Title: RNA helicase (DHX9) in Felis catus

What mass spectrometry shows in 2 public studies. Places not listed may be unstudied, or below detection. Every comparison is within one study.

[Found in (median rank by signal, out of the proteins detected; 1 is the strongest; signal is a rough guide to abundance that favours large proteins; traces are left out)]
  renal cortex; rank 440 of 2600 (1 study)
  renal medulla; rank 580 of 2400 (1 study)
  oocytes; rank 1300 of 3200 (1 study)